Title: ddx20.L, RNA helicase in Xenopus laevis [A0A1L8HF67]

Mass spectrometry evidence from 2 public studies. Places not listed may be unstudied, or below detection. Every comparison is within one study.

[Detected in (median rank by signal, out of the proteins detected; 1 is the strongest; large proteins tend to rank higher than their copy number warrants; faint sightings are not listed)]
* oocytes: #1900 of 5100 (1 study)

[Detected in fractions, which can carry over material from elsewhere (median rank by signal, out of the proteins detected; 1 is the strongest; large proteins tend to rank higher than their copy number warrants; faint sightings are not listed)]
* egg extract, sucrose gradient fraction: #290 of 2000 (1 study)

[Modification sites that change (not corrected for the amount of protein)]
* S629 phosphorylation (A0A1L8HF67): Gwl depletion vs control antibody, at germinal vesicle breakdown — progesterone-matured Xenopus laevis oocytes injected with HA-TRIM21 mRNA — quantified only in control GVBD (n=5)
* S629 phosphorylation (A0A1L8HF67): Gwl depletion vs control antibody, 4 h after germinal vesicle breakdown — progesterone-matured Xenopus laevis oocytes injected with HA-TRIM21 mRNA — quantified only in control GVBD+4h (n=5)